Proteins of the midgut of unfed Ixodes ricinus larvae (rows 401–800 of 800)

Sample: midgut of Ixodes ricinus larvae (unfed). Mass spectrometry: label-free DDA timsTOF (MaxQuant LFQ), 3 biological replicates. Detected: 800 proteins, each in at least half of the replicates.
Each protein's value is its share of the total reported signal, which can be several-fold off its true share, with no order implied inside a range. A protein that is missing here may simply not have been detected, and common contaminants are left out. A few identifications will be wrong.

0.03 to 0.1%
  A0A090X8F5 SMB domain-containing protein
  A0A090XAP8 Putative leucine-rich acidic nuclear protein
  A0A090XBZ1 Secreted protein
  A0A0K8R368 NADH dehydrogenase [ubiquinone] iron-sulfur protein 4, mitochondrial
  A0A0K8R6Z2 Putative enoyl-coa hydratase/isomerase
  A0A0K8R783 Electron transfer flavoprotein subunit beta
  A0A0K8R7E5 Putative dna replication factor/protein phosphatase inhibitor set/spr-2
  A0A0K8R7T4 Putative alternative splicing factor srp55/b52/srp75 rrm superfamily
  A0A0K8R801 Putative vacuolar h+-atpase v1 sector subunit e
  A0A0K8R808 Putative ribosomal protein
  A0A0K8R833 MICOS complex subunit
  A0A0K8R9U9 Peptidyl-prolyl cis-trans isomerase
  A0A0K8RA30 60S ribosomal protein L27a
  A0A0K8RAC7 Carboxylic ester hydrolase
  A0A0K8RAK1 Secreted protein
  A0A0K8RAZ9 NADH dehydrogenase [ubiquinone] 1 alpha subcomplex subunit 8
  A0A0K8RBJ4 Thioredoxin domain-containing protein 17
  A0A0K8RCI1 Probable methylmalonate-semialdehyde dehydrogenase [acylating], mitochondrial
  A0A0K8RCM1 Sorting nexin
  A0A0K8RD97 3-hydroxyisobutyryl-CoA hydrolase, mitochondrial
  A0A0K8RDJ5 4-hydroxyphenylpyruvate dioxygenase
  A0A0K8REI5 Putative 3-hydroxyacyl-coa dehydrogenase
  A0A0K8REQ9 Putative calmodulin
  A0A0K8REZ9 carbonyl reductase (NADPH)
  A0A0K8RFK5 Putative nadh:ubiquinone oxidoreductase ndufv2/24 kd subunit
  A0A0K8RFW1 Electron transfer flavoprotein subunit alpha
  A0A0K8RGM0 Putative thimet oligopeptidase
  A0A0K8RH42 Translocon-associated protein subunit delta
  A0A0K8RHT1 Putative transcription factor
  A0A0K8RIJ0 Dolichyl-diphosphooligosaccharide--protein glycosyltransferase subunit 2
  A0A0K8RJ50 Glucosidase 2 subunit beta
  A0A0K8RJF5 Putative cytochrome p450 cyp3/cyp5/cyp6/cyp9 subfamily
  A0A0K8RJK5 Putative salivary kunitz domain protein
  A0A0K8RJW9 Putative conserved secreted 15 kDa protein
  A0A0K8RK68 Fructose-bisphosphate aldolase
  A0A0K8RKF6 40S ribosomal protein S3a
  A0A0K8RKI9 Aspartate aminotransferase
  A0A0K8RKN1 Putative transcriptional regulator dj-1
  A0A0K8RKW5 60S ribosomal protein L13
  A0A0K8RL79 Putative 40s ribosomal protein s27a
  A0A0K8RL85 Putative 40s ribosomal protein s10
  A0A0K8RMQ6 Putative gamma-interferon inducible lysosomal thiol reductase
  A0A0K8RNX8 Putative salivary lipocalin
  A0A0K8RPK0 Putative 40s ribosomal protein
  A0A131XPJ8 60S ribosomal protein L5
  A0A131XSV0 Putative ras gtpase-activating protein-binding protein 2
  A0A131XTV8 Putative apolipophorins-like protein
  A0A131XU38 FK506-binding protein
  A0A131XUE2 Putative proline and glutamine-rich splicing factor sfpq
  A0A131XWH3 Tubulin beta chain
  A0A131XX37 Putative peritrophic membrane chitin binding protein
  A0A131XX76 Pyruvate kinase
  A0A131XXE5 T-complex protein 1 subunit epsilon
  A0A131XYF3 60S ribosomal protein L7a
  A0A131XYQ3 Sidoreflexin
  A0A131XZI7 Fumarylacetoacetase
  A0A131XZW7 Serine hydroxymethyltransferase
  A0A131XZX6 6-phosphogluconate dehydrogenase, decarboxylating
  A0A131Y024 NADH dehydrogenase [ubiquinone] 1 alpha subcomplex subunit 2
  A0A131Y0B8 Putative nucleoside diphosphate-sugar hydrolase of the mutt nudix family
  A0A131Y0D6 Putative enoyl-coa hydratase
  A0A131Y0F2 Glycerol-3-phosphate dehydrogenase
  A0A131Y1F4 Putative pdz domain-containing protein
  A0A131Y1G5 Putative proteasome 25 kDa subunit protein
  A0A131Y1M2 peptidylprolyl isomerase
  A0A131Y1V7 Putative o-methyltransferase
  A0A131Y1Z6 Low molecular weight phosphotyrosine protein phosphatase
  A0A131Y200 40S ribosomal protein S18
  A0A131Y210 Glucose-6-phosphate isomerase
  A0A131Y275 Putative fibrillarin
  A0A131Y3B0 Putative thiamine pyrophosphate-requiring enzyme
  A0A131Y497 Putative rna polymerase sigma factor
  A0A131Y4T1 Putative flotillin
  A0A131Y547 Putative neural cell adhesion molecule l1
  A0A131Y580 Dihydrolipoyllysine-residue succinyltransferase component of 2-oxoglutarate dehydrogenase complex, mitochondrial
  A0A131Y6F4 Putative antimicrobial peptide microplusin
  A0A131Y732 Putative thioredoxin peroxidase
  A0A131Y7A5 Putative chromobox log 1 hp1 beta log cbx1 mrna
  A0A131Y7G4 Putative secreted protein
  A0A147BTT7 Putative very long-chain specific acyl-coa dehydrogenase mitochondrial-like protein
  A0A147BUC1 ribose-5-phosphate isomerase
  A0A147BUR5 ribose-phosphate diphosphokinase
  A0A147BUX4 F-actin-capping protein subunit beta
  A0A6B0ULW0 Putative secreted protein
  A0A6B0UWJ5 Secreted protein
  A0A6B0V6E0 Putative na+/h+ exchange regulatory cofactor nhe-rf3-like protein
  A0A6B0V6N8 Putative chloride intracellular channel exc-4-like protein
  A0A6B0VBT1 Putative vitellogenin
  A0A6B0VD23 Putative metalloexopeptidase
  B9UNL7 Ferritin
  v-ATPase Vacuolar proton pump subunit B
  V5GGE1 Kelch-like protein diablo
  V5GKX0 Reticulon-like protein
  V5GM00 Putative cd73 ecto-5-nucleotidase and related protein
  V5GM17 Putative secreted protein
  V5GUT1 Putative acyl-coa synthetase
  V5GXB2 Putative f1f0-type atp synthase subunit g
  V5GY25 Clathrin heavy chain
  V5GYD9 P-type Ca(2+) transporter
  V5GYS7 Putative ca2+-binding actin-bundling protein
  V5GZ45 Putative heparan sulfate proteoglycan 2
  V5GZX2 Putative his-rich 5
  V5H088 Putative sulfotransferase
  V5H1R2 Aminomethyltransferase
  V5H2L3 Putative phosphoribosyl pyrophosphate synthetase-associated protein 2
  V5H4W2 PDZ domain-containing protein
  V5H592 Elongation factor Ts, mitochondrial
  V5H5I5 Amine oxidase
  V5H7I8 Putative ml domain protein
  V5HDU5 Glycine N-methyltransferase
  V5HFD4 Putative serine protease-like protein
  V5HFF9 Putative heat shock protein
  V5HHK4 Putative lysosomal beta-galactosid
  V5HHZ2 Putative lipid storage
  V5HJ43 Putative licpodalin-4 1
  V5HJI0 Putative myosin regulatory light chain ef-hand protein superfamily
  V5HKA6 Putative cytochrome b5 cytochrome b5 cytochrome b5
  V5HMK6 Putative rho gdp-dissociation inhibitor
  V5HN56 60S ribosomal protein L7a
  V5HNG2 Putative nebulin repeat protein
  V5HR60 Putative mitochondrial ribosomal protein l12 strongylocentrotus purpuratus
  V5HRB4 Putative tomosyn
  V5HRI6 Synaptosomal-associated protein
  V5HS76 60S ribosomal protein L17
  V5HSV7 Putative secreted protein
  V5HVD8 Putative ventricular cardiac muscle cell development
  V5HWG6 Putative failed axon connections fax protein/glutathione s-transferase-like protein
  V5HWH3 Putative glutathione s-transferase
  V5HY24 Eukaryotic translation initiation factor 4H
  V5HYX6 Putative proteolysis
  V5HZ27 Putative ras-related protein rab-5b
  V5I0D8 Putative acyl-coa synthetase
  V5I225 Putative z band alternatively spliced pdz-motif protein 66
  V5I347 Putative na+/h+ exchange regulatory cofactor nhe-rf1-like protein
  V5I4H7 Putative catalytic domain of chitin deacetylase-like protein
  V5IBM3 Receptor expression-enhancing protein
  V5ICT0 Phospholipase B-like
  V5ICX9 Putative collagen alpha chain type iv
  V5IHQ2 Putative alternative splicing factor
  V5II29 RNA helicase
  V5IJ42 40S ribosomal protein S15
  V5IJU7 Putative chaperonin complex component tcp-1 zeta subunit cct6

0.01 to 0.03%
  A0A090X7E6 Putative vitellogenin-b
  A0A090X7H4 E1 ubiquitin-activating enzyme
  A0A090XC30 Putative antimicrobial peptide microplusin
  A0A090XC46 Putative aldehyde dehydrogenase
  A0A090XDD1 Secreted protein
  A0A090XDF6 Putative host cell transcription factor hcfc1
  A0A090XF52 fumarate hydratase
  A0A0K8R2W8 Putative acyl-coa synthetase
  A0A0K8R3L8 phosphoglycerate mutase (2,3-diphosphoglycerate-independent)
  A0A0K8R4G6 Putative actin-related protein arp2/3 complex subunit arp3
  A0A0K8R5J2 Putative dna-bridging protein baf
  A0A0K8R660 Mitochondrial import inner membrane translocase subunit
  A0A0K8R684 Putative sulfotransferase
  A0A0K8R6E3 peptidylprolyl isomerase
  A0A0K8R6V0 Putative nucleic acid-binding protein
  A0A0K8R6Z3 Putative transcription factor a mitochondrial
  A0A0K8R705 Putative elongation factor 1 beta/delta chain
  A0A0K8R849 Mitochondrial import inner membrane translocase subunit
  A0A0K8R888 NADH dehydrogenase [ubiquinone] 1 alpha subcomplex subunit 6
  A0A0K8R8D1 Eukaryotic translation initiation factor 3 subunit J
  A0A0K8R8H6 Putative 20s proteasome regulatory subunit beta type psmb1/pre7
  A0A0K8R9B7 Mitochondrial import receptor subunit TOM22 homolog
  A0A0K8R9H0 NADH dehydrogenase [ubiquinone] 1 beta subcomplex subunit 6
  A0A0K8R9L7 Putative sorting nexin
  A0A0K8R9X1 Putative long chain fatty acid acyl-coa ligase
  A0A0K8R9X6 Mesencephalic astrocyte-derived neurotrophic factor homolog
  A0A0K8RA26 Putative nadhubiquinone oxidoreductase ndufb8/ashi subunit
  A0A0K8RAV8 Putative salivary cystatin
  A0A0K8RB80 Putative heat shock-related protein
  A0A0K8RBF5 Prefoldin subunit 4
  A0A0K8RBL1 Putative hydroxysteroid 17-beta dehydrogenase 11
  A0A0K8RBL8 Putative vesicle trafficking protein sec1
  A0A0K8RC39 Saccharopine dehydrogenase NADP binding domain-containing protein
  A0A0K8RCL3 60S ribosomal protein L36
  A0A0K8RD14 Putative nucleosome assembly protein nap-1
  A0A0K8RDF0 Phosphoserine aminotransferase
  A0A0K8RDS5 Putative alternative splicing factor srp55/b52/srp75 rrm superfamily
  A0A0K8RE68 Putative acyl-coa-binding protein
  A0A0K8RF39 Putative aldo/keto reductase family
  A0A0K8RFC9 ATP synthase-coupling factor 6, mitochondrial
  A0A0K8RFK1 Putative salivary lipocalin
  A0A0K8RFL9 NAD-dependent protein deacylase
  A0A0K8RFU4 Glucosamine-6-phosphate isomerase
  A0A0K8RFY7 Putative synaptobrevin/vamp-like protein sec22
  A0A0K8RG94 Putative ubiquinone oxidoreductase ndufs8/23 kDa subunit
  A0A0K8RGT7 Putative limbic system-associated membrane protein
  A0A0K8RIL4 Putative huntingtin-interacting protein
  A0A0K8RJ24 NADH dehydrogenase [ubiquinone] 1 alpha subcomplex subunit 13
  A0A0K8RJ61 Putative 26s proteasome regulatory complex atpase rpt3
  A0A0K8RJ82 Homogentisate 1,2-dioxygenase
  A0A0K8RJB4 Putative secreted protein
  A0A0K8RJP4 Mitochondrial import inner membrane translocase subunit
  A0A0K8RJT0 Putative microplusin
  A0A0K8RK49 Isocitrate dehydrogenase
  A0A0K8RKB4 Programmed cell death protein 4
  A0A0K8RKH1 Sepiapterin reductase
  A0A0K8RMI4 enoyl-CoA hydratase
  A0A0K8RML1 Putative heterochromatin protein 1 gamma
  A0A0K8RNJ1 Putative short-chain alcohol dehydrogenase/3-hydroxyacyl-coa dehydrogenase
  A0A0K8RPM4 LEM domain-containing protein
  A0A0K8RPU0 Proteasome subunit alpha type
  A0A0K8RQ85 Ubiquinone oxidoreductase ndufa5/b13 subunit
  A0A0K8RQE7 Alpha-mannosidase
  A0A0K8RQJ0 60S ribosomal protein L18a
  A0A0K8RQM2 Putative mitochondrial associated endoribonuclease mar1 isochorismatase superfamily
  A0A0K8RQP9 Putative conserved secreted protein
  A0A0K8RRY2 Ragulator complex protein LAMTOR1
  A0A131XTP4 Putative nucleolar and coiled-body phosphoprotein 1
  A0A131XU98 Putative salivary secreted peptide
  A0A131XUG2 Putative heat shock protein
  A0A131XVA7 Putative medium-chain acyl-coa dehydrogenase
  A0A131XVB5 Putative glutathione s-transferase mu 2
  A0A131XVR6 RNA helicase
  A0A131XVZ7 Putative cytochrome
  A0A131XW16 Putative golgin subfamily protein
  A0A131XWC4 Clathrin light chain
  A0A131XWC5 Putative eukaryotic translation initiation factor 4 gamma
  A0A131XWS1 Galectin
  A0A131XX94 Putative flavonol reductase/cinnamoyl-coa reductase
  A0A131XXD0 Putative sulfotransferase
  A0A131XXM0 Putative bisphosphate 3-nucleotidase bpnt1/inositol polyphosphate 1-phosphatase
  A0A131XY64 Putative 26s protease regulatory subunit 6a-like protein
  A0A131XY70 Putative aldehyde dehydrogenase
  A0A131XZ04 Putative prohibitins and stomatins of the pid superfamily
  A0A131XZA0 Acetyltransferase component of pyruvate dehydrogenase complex
  A0A131XZF7 peptidylprolyl isomerase
  A0A131XZX0 Putative cytochrome c1
  A0A131Y0E3 Putative flavonol reductase/cinnamoyl-coa reductase
  A0A131Y0G2 NADH dehydrogenase [ubiquinone] flavoprotein 1, mitochondrial
  A0A131Y0H4 Alpha-1,4 glucan phosphorylase
  A0A131Y0M0 Putative lysine-ketoglutarate reductase/saccharopine dehydrogenase
  A0A131Y0U7 ADP/ATP translocase
  A0A131Y0W7 Glycine cleavage system H protein
  A0A131Y139 Carboxylic ester hydrolase
  A0A131Y1E8 Putative hnrnp-l/ptb/hephaestus splicing factor family
  A0A131Y1K7 NADH dehydrogenase [ubiquinone] 1 alpha subcomplex subunit 7
  A0A131Y208 T-complex protein 1 subunit delta
  A0A131Y2P0 Putative metal-binding protein
  A0A131Y324 Putative transcription factor nfat subunit nf45
  A0A131Y3F8 Aspartate--tRNA ligase, cytoplasmic
  A0A131Y3J7 WD repeat-containing protein 55 homolog
  A0A131Y3M1 Putative 15-hydroxyprostaglandin dehydrogenase
  A0A131Y3M7 ATP synthase subunit gamma, mitochondrial
  A0A131Y3N6 Putative splicing factor u2af large subunit
  A0A131Y3U0 MICOS complex subunit MIC60
  A0A131Y4J2 Protein arginine methyltransferase NDUFAF7
  A0A131Y4L7 glycine hydroxymethyltransferase
  A0A131Y517 Putative ribosome-binding protein 1
  A0A131Y5H4 Mitochondrial import inner membrane translocase subunit
  A0A131Y606 Putative mrna cleavage and polyadenylation factor i complex subunit rna15
  A0A131Y7C4 Calsequestrin
  A0A131Y7V1 Putative ribosomal protein l22
  A0A131Y818 Putative splicing factor rnps1 sr protein
  A0A131Y8D4 Putative nicotinamide n-methyltransferase
  A0A147BFZ7 Putative latency-associated nuclear antigen
  A0A147BG64 Secreted protein
  A0A147BHT0 Putative rna-binding protein hnrnp-m
  A0A147BHT3 Putative vitronectin receptor alpha subunit
  A0A147BHX1 Putative cell adhesion molecule
  A0A147BTZ8 Putative extracellular matrix protein slit
  A0A147BU26 Putative fasciclin 2
  A0A147BVJ7 Tubulin alpha chain
  A0A147BWD1 Putative transglutaminase/protease-like logues
  A0A6B0UPF8 NADH dehydrogenase [ubiquinone] 1 beta subcomplex subunit 4
  A0A6B0V4T6 Putative heat shock-related protein
  A0A6B0V687 Putative caveolin
  A0A6B0VAY4 Alpha-galactosidase
  A0A6B0VC04 Putative cytochrome
  A0A6B0VC65 Putative aspartate aminotransferase/glutamic oxaloacetic transaminase aat2/got1
  A0A6B0VC67 Putative heteroproteinous nuclear ribonucleoprotein r rrm superfamily
  A0A6B0VE90 Cytochrome
  A0A6B0VFB5 Putative ca2+-binding actin-bundling protein
  A0A6B0VGH0 succinate dehydrogenase
  A0A6M2DEY0 Histidine ammonia-lyase
  V5GLH9 ADF-H domain-containing protein
  V5GLN1 Putative laminin beta 1a
  V5GLR5 Putative integral to membrane
  V5GMI7 legumain
  V5GWS2 Putative secreted protein
  V5GX96 Putative microtubule-associated protein rp/eb family member 3 isoform 3
  V5GY84 Putative mitochondrial/plastidial beta-ketoacyl-acp reductase
  V5GYM2 Putative uridine phosphorylase
  V5GZF9 Putative alpha-glucosidases
  V5GZN1 Glycine cleavage system P protein
  V5H0J6 OCIA domain-containing protein
  V5H0M0 Methylthioribose-1-phosphate isomerase
  V5H245 Putative quinone oxidoreductase
  V5H2L7 Decapping nuclease
  V5H2Y0 Putative acyl-coa synthetase
  V5H318 Putative translation elongation factor ef-1alpha
  V5H336 Putative mitochondrial/plastidial beta-ketoacyl-acp reductase
  V5H3K2 alkaline phosphatase
  V5H7X7 Putative trna-specific adenosine deaminase 1
  V5H8X5 Cytosol aminopeptidase
  V5H9U9 Adaptor protein enigma
  V5HAX4 Putative secreted protein
  V5HBF4 CobW/HypB/UreG nucleotide-binding domain-containing protein
  V5HBQ1 Putative adp-ribosylglycohydrolase posttranslational modification
  V5HBW7 Putative cytochrome b5 domain-containing protein
  V5HC09 Protein CDV3 homolog
  V5HCP4 Myofilin
  V5HCX5 Putative udp-glucoseglycoprotein glucosyltransferase
  V5HD78 60S ribosomal protein L6
  V5HE16 Putative adaptor protein pacsin
  V5HEB4 Putative titin
  V5HEK5 Protein import into peroxisome matrix
  V5HEV5 Putative g-protein alpha subunit
  V5HFM3 Putative short stop
  V5HGT7 Putative epithelial chloride channel protein
  V5HHG8 Putative 40s ribosomal protein s30
  V5HHR1 Putative cytochrome c oxidase subunit ndufa4-like protein
  V5HHU8 Uncharacterized protein
  V5HIV1 Putative reticulocalbin calumenin dna supercoiling factor
  V5HJ06 26S proteasome non-ATPase regulatory subunit 4
  V5HJ17 Polyadenylate-binding protein
  V5HJ32 Putative scinderin like b
  V5HJJ8 Putative xaa-pro dipeptidase
  V5HJL4 Putative sh3-binding protein
  V5HKA2 26S proteasome non-ATPase regulatory subunit 2
  V5HKE3 Putative lpxtg-motif cell wall anchor domain protein
  V5HKQ3 Pyruvate dehydrogenase E1 component subunit beta
  V5HLK0 Putative ran-binding protein ranbp1
  V5HP82 Putative cytochrome p450 cyp11/cyp12/cyp24/cyp27 subfamily
  V5HPM7 Putative epidermal growth factor receptor kinase substrate
  V5HQ08 Putative programmed cell death protein
  V5HQ11 Putative gamma-glutamyltransferase
  V5HQU4 N-myc downstream regulated
  V5HSY5 Electron transfer flavoprotein-ubiquinone oxidoreductase
  V5HTD4 Putative heat shock protein
  V5HUE2 Putative sorting nexin isoform 1 protein
  V5HUT6 Proteasome subunit alpha type
  V5HV60 Sm protein F
  V5HVQ0 Protein phosphatase 2a regulatory subunit a
  V5HW27 Putative programmed cell death protein
  V5HX67 Secretory carrier-associated membrane protein
  V5HYN1 calcium/calmodulin-dependent protein kinase
  V5HZA2 Putative splicing factor proline-and glutamine-rich
  V5HZV0 Cytokine-like nuclear factor N-PAC
  V5I0H8 Putative sulfotransferase
  V5I183 Putative cytoplasmic aconitase/iron-regulatory protein
  V5I185 Uncharacterized protein
  V5I1X1 Putative 2-oxoglutarate dehydrogenase e1 subunit
  V5I497 ATP-citrate synthase
  V5I5H0 Putative kunitz-like protease inhibitor
  V5IBC4 Putative dehydrogenase with different specificities related to short-chain alcohol dehydrogenase
  V5ICA0 Putative catalytically inactive chitinase-like lectins
  V5ICL5 BPTI/Kunitz inhibitor domain-containing protein
  V5ICT2 oxoglutarate dehydrogenase (succinyl-transferring)
  V5ICT5 Putative conserved secreted protein
  V5ICY2 Putative conserved plasma membrane protein
  V5ID93 Putative arylsulfatase j-like protein
  V5IFJ8 Putative selenium-binding protein 1-a
  V5IFQ2 pyruvate carboxylase
  V5IJ70 Cytochrome b-c1 complex subunit 7
  V5IJW4 Putative selenophosphate synthetase
  V5IK07 Putative serine/arginine-rich splicing factor 2a

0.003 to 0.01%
  A0A0K8R529 Putative isocitrate dehydrogenase gamma subunit
  A0A0K8R5E7 3-hydroxyisobutyrate dehydrogenase
  A0A0K8R7M1 Putative lipocal-1 37 lipocalin
  A0A0K8R837 GDP-L-fucose synthase
  A0A0K8RC75 Putative member of the rhodanese logy domain superfamily
  A0A0K8REK2 Putative lipid particle
  A0A0K8RFZ1 maleylacetoacetate isomerase
  A0A0K8RHM9 maleylacetoacetate isomerase
  A0A0K8RL91 Actin-related protein 2/3 complex subunit 5
  A0A131XWP1 H/ACA ribonucleoprotein complex subunit
  A0A131XX60 Putative microtubule-actin cross-linking factor 1 isoform x9
  A0A131Y0A7 Cell division control protein 42 homolog
  A0A131Y1S2 Putative microsomal triglyceride transfer protein
  A0A131Y1Z0 Putative regulation of mitochondrial translation
  A0A131Y3M3 Putative prohibitin-related membrane protease subunit
  A0A131Y676 Putative salivary selenoprotein
  A0A131YCC3 Putative signal transduction protein p25
  A0A147BSP2 NADPH:adrenodoxin oxidoreductase, mitochondrial
  A0A6B0V6U0 Purine nucleoside phosphorylase
  A0A6B0VGY4 Putative cytosolic ca2+-dependent cysteine protease calpain
  A0A6B0VH32 Putative nuclear pore complex protein
  A0A6B0VI28 Putative non-specific serine/threonine protein kinase
  V5H181 Putative secreted protein
  V5H2Q9 Putative cordon-bleu protein
  V5H759 Putative cytochrome p450 family 3
  V5H7W4 Nucleoprotein TPR
  V5HBE1 Putative ankyrin death domain protein
  V5HC27 sulfite oxidase
  V5HDD3 Putative alternative splicing factor asf/sf2
  V5HGA0 40S ribosomal protein S24
  V5HJS8 Putative pyruvate dehydrogenase e1 beta subunit
  V5HKZ8 Putative integral to membrane
  V5HMB7 Peptidase M20 domain-containing protein 2
  V5HPP2 Putative formyltetrahydrofolate dehydrogenase
  V5HVJ9 proton-translocating NAD(P)(+) transhydrogenase
  V5HY89 Pre-mRNA-processing factor 19
  V5I2P5 Putative ca2+-binding actin-bundling protein
  V5I2T3 Putative rna polymerase ii transcription elongation factor
  V5IBM9 Putative thioredoxin-like protein
  V5ICY8 Putative vitellogenin-b
  V5IJF2 Secreted protein
  V5IJX1 arginine--tRNA ligase